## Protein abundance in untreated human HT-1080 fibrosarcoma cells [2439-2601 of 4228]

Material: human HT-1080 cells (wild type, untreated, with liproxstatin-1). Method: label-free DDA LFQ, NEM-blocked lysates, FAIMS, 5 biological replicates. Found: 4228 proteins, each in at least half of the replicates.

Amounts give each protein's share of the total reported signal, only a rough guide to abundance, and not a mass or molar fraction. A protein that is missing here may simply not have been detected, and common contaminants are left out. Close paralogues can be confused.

2439. ACBD5  28 ppm
2440. SLC4A7  28 ppm
2441. GPC1  28 ppm
2442. TBL2  28 ppm
2443. GDI1  28 ppm
2444. NDUFA6  28 ppm
2445. TBC1D13  28 ppm
2446. AKT1S1  28 ppm
2447. PACS1  28 ppm
2448. XRCC1  28 ppm
2449. EDC3  28 ppm
2450. RBM33  28 ppm
2451. PPP1R9B  28 ppm
2452. KDM2A  28 ppm
2453. FNDC3A  28 ppm
2454. RFK  28 ppm
2455. LAMP2  28 ppm
2456. PARP4  28 ppm
2457. NUDCD2  28 ppm
2458. CEBPB  28 ppm
2459. SIN3A  28 ppm
2460. NIT1  28 ppm
2461. UBE2C  28 ppm
2462. RBM12B  28 ppm
2463. TOX4/TOX3  28 ppm
2464. TRMT1  28 ppm
2465. DDX20  28 ppm
2466. POLR2C  28 ppm
2467. GBP1  28 ppm
2468. GUSB  28 ppm
2469. STK3  27 ppm
2470. NCOA5  27 ppm
2471. NCBP2  27 ppm, seen in 3 of 5
2472. HSDL2  27 ppm
2473. BIRC6  27 ppm
2474. PURB  27 ppm
2475. ESF1  27 ppm
2476. ZNF330  27 ppm
2477. NEU1  27 ppm, seen in 4 of 5
2478. GRWD1  27 ppm
2479. MNAT1  27 ppm
2480. CPSF2  27 ppm
2481. ERI1  27 ppm
2482. MKLN1  27 ppm, seen in 4 of 5
2483. MSI2  27 ppm
2484. RAB3GAP2  27 ppm
2485. SIRT6  27 ppm
2486. PPP4R3A  27 ppm
2487. ASPSCR1  27 ppm
2488. SYNPO  27 ppm, seen in 4 of 5
2489. B2M  27 ppm, seen in 4 of 5
2490. NDUFS6  27 ppm
2491. GTF3C4  27 ppm
2492. LYN  27 ppm
2493. TBC1D4  27 ppm
2494. AURKB  27 ppm
2495. DST  27 ppm
2496. YY1  27 ppm
2497. DDRGK1  27 ppm
2498. RPS4Y1  27 ppm
2499. RPAP2  27 ppm
2500. PCM1  27 ppm
2501. PPP6R3  27 ppm
2502. TRIM32  27 ppm, seen in 4 of 5
2503. RPS19BP1  27 ppm, seen in 4 of 5
2504. CD99  27 ppm, seen in 4 of 5
2505. SYPL1  27 ppm, seen in 3 of 5
2506. NIF3L1  27 ppm
2507. SGK1  26 ppm, seen in 3 of 5
2508. MRPS28  26 ppm
2509. EIF2D  26 ppm
2510. SDF4  26 ppm
2511. RBBP6  26 ppm
2512. ARIH1  26 ppm
2513. NCDN  26 ppm
2514. GSTM3  26 ppm
2515. PUS1  26 ppm
2516. ZCCHC3  26 ppm, seen in 4 of 5
2517. TMED4  26 ppm
2518. TRMT5  26 ppm
2519. COPS7B  26 ppm
2520. RNF214  26 ppm
2521. FKBP15  26 ppm
2522. WDR33  26 ppm
2523. RBM27  26 ppm
2524. SLX9  26 ppm
2525. MPG  26 ppm
2526. MTA1  26 ppm
2527. MRPL21  26 ppm
2528. FXR2  26 ppm
2529. SHPK  26 ppm
2530. CT55  26 ppm
2531. ERLEC1  26 ppm, seen in 4 of 5
2532. AXL  26 ppm
2533. MRPS34  26 ppm
2534. WDR70  26 ppm
2535. FBXL18  26 ppm
2536. GTF2H2C/GTF2H2  26 ppm
2537. LSS  26 ppm
2538. NMI  26 ppm
2539. DCAF7  26 ppm
2540. VPS33B  26 ppm
2541. CHD3  26 ppm
2542. ELP3  26 ppm
2543. EGLN1  26 ppm, seen in 4 of 5
2544. VBP1  26 ppm
2545. ABCF3  26 ppm
2546. NDUFB3  26 ppm
2547. SMC6  26 ppm
2548. NECAP2  26 ppm
2549. GET4  26 ppm
2550. SCAF11  26 ppm
2551. ADPGK  26 ppm
2552. SLC25A12  26 ppm
2553. BCL2L13  25 ppm
2554. WAPL  25 ppm
2555. THOC3  25 ppm
2556. TRAPPC4  25 ppm
2557. EXOC1  25 ppm
2558. PLCG1  25 ppm
2559. POLD1  25 ppm
2560. UBE4B  25 ppm
2561. AFG2A  25 ppm
2562. SNX33  25 ppm
2563. PSME4  25 ppm
2564. SEC16A  25 ppm
2565. ATE1  25 ppm
2566. AKT1  25 ppm
2567. MLKL  25 ppm
2568. PIGK  25 ppm, seen in 4 of 5
2569. OGA  25 ppm
2570. CDC42EP1  25 ppm
2571. ITPR3  25 ppm
2572. RRAS  25 ppm
2573. MRPS9  25 ppm
2574. DNAJC10  25 ppm
2575. DHODH  25 ppm
2576. ZNF638  25 ppm
2577. ECD  25 ppm
2578. MRPS17  25 ppm
2579. PRKCD  25 ppm
2580. OGFOD1  25 ppm
2581. STUB1  25 ppm
2582. CPNE2  25 ppm
2583. PPP2R5E  25 ppm
2584. GTF3C1  25 ppm
2585. GNL3L  25 ppm
2586. PHC2  25 ppm
2587. CARS  25 ppm
2588. PIP4K2A  25 ppm
2589. SCRN2  25 ppm
2590. HPF1  25 ppm
2591. USP11  25 ppm
2592. IPO8  25 ppm
2593. WDFY1  25 ppm
2594. ATR  25 ppm
2595. RIN1  25 ppm
2596. MED23  25 ppm
2597. THOC5  24 ppm
2598. CWC15  24 ppm
2599. CDC20  24 ppm
2600. VPS37B  24 ppm
2601. PRKACG  24 ppm